Nonadecanoic acid

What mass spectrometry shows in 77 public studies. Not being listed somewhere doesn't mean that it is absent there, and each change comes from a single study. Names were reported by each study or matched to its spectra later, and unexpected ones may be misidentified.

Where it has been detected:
blood plasma (Homo sapiens)  13 studies
feces (Homo sapiens)  7 studies
blood serum (Mus musculus)  7 studies
blood serum (Homo sapiens)  4 studies
cecal contents (Mus musculus)  4 studies
blood plasma (Mus musculus)  4 studies
heart (Mus musculus)  4 studies
lung (Mus musculus)  3 studies
blood plasma (Rattus norvegicus)  3 studies
feces (microbial community with Homo sapiens)  3 studies
skeletal muscle (Bos taurus)  2 studies
liver (Mus musculus)  2 studies
feces (Mus musculus)  2 studies
colon contents (Mus musculus)  2 studies
right ventricle (Rattus norvegicus)  2 studies
blood plasma (Bos taurus)  1 study
uterine fluid (Bos taurus)  1 study
MDCK cells (Canis lupus familiaris)  1 study
head (Drosophila melanogaster)  1 study
cultured cells (Eggerthella lenta)  1 study
feces (Felis catus)  1 study
cultured cells (Fusobacterium nucleatum)  1 study
cerebrospinal fluid (Homo sapiens)  1 study
scalp (Homo sapiens)  1 study
prostate (Homo sapiens)  1 study
blood serum (Homo sapiens with Plasmodium falciparum)  1 study
liver (Homo sapiens)  1 study
thyroid (Homo sapiens)  1 study
fallopian tube epithelial cells (Homo sapiens)  1 study
ovarian cancer cells (Homo sapiens)  1 study
red blood cells (Homo sapiens)  1 study
HEK293 cells (Homo sapiens)  1 study
hindbrain (Mus musculus)  1 study
kidney (Mus musculus)  1 study
cecal contents (Mus musculus with Clostridioides difficile)  1 study
blood serum (Mus musculus with Pseudomonas aeruginosa)  1 study
blood (Mus musculus)  1 study
bone marrow-derived macrophages (Mus musculus)  1 study
cecal contents (Mus musculus with Bacteroides thetaiotaomicron with Clostridium sporogenes with Escherichia coli)  1 study
cecal contents (Mus musculus with Bacteroides thetaiotaomicron with Clostridium sporogenes with Escherichia coli with Clostridioides difficile)  1 study
skeletal muscle (Mus musculus)  1 study
blood plasma (Mus musculus with Plasmodium chabaudi)  1 study
cecum (Mus musculus with Escherichia coli)  1 study
cecum (Mus musculus)  1 study
cultured kidney cells (Mus musculus)  1 study
colon mucosa (Mus musculus)  1 study
proximal small intestine contents (Mus musculus)  1 study
mid small intestine contents (Mus musculus)  1 study
distal small intestine contents (Mus musculus)  1 study
gastrocnemius muscle (Mus musculus)  1 study
rumen fluid (Ovis aries)  1 study
duodenum (Rattus norvegicus)  1 study
ileum (Rattus norvegicus)  1 study
cultured cells (Staphylococcus aureus)  1 study
feces (Sus scrofa)  1 study
feces (Sus scrofa with Escherichia coli)  1 study
feces (microbial community with Canis lupus familiaris)  1 study
stool culture (microbial community)  1 study

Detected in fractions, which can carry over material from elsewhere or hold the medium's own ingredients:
egg, lipid extract (Apis mellifera)  1 study
reactor water, culture medium (microbial community)  1 study

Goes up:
immediately after race walk vs before race walk, in serum of male student race-walking athletes: 2.2x (n=19)
30 h after C. difficile challenge vs before challenge, in cecal content of cefoperazone-treated adult C57BL/6 mice: 1.7x (n=7)
129S1 vs C57BL/6J, in cecal contents of male 129S1 mice fed a high-fat diet vs cecal contents of male C57BL/6J mice fed a high-fat diet: 5.1x (n=6)
129S6 vs C57BL/6J, in cecal contents of male 129S6 mice fed a high-fat diet vs cecal contents of male C57BL/6J mice fed a high-fat diet: 4.8x (n=6)
48 h vs 6 h of growth in CHG-R medium, in anaerobic liquid cultures of Eggerthella lenta (cells and medium): 2.2x (n=3)
clindamycin with placebo (days 26-28) vs baseline, in feces of healthy adult domestic shorthair cats: 1.5x (n=8)
pasture-finished vs grain-finished, in cooked pectoralis profundus muscle of Black Angus cattle: 2.9x (n=18)
grass-fed (pasture-finished) vs grain-fed, in longissimus dorsi muscle (ribeye) of Black Angus cattle: 2.6x (n=8)
Hürthle cell tumor vs normal thyroid, in oncocytic (Hürthle cell) thyroid tumor tissue from people vs normal thyroid tissue from people: 1.5x (n=18)

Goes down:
db/db diabetic vs db/m control, both at daytime (ZT5), in EDTA blood plasma of 10-month-old male db/db mice vs EDTA blood plasma of 10-month-old male db/m mice: 1.9x (n=4)
ozone vs air exposure, both on normal drinking water, in serum of adult male C57BL/6J mice: 1.6x (n=8)
8% hypoxia for 2 days vs normoxia, in serum of mice: 1.8x (n=8)
VISA mutant 2 vs parent strain MM66, in cells of Staphylococcus aureus hVISA strain MM66: 2x (n=3)
VISA mutant 3 vs parent strain MM66, in cells of Staphylococcus aureus hVISA strain MM66: 1.7x (n=3)
vegan diet vs omnivore diet, in stool of healthy adult volunteers: 2x (n=8)
specific-pathogen-free microbiota vs germ-free, in feces of adult C57BL/6 mice: 2x (n=6)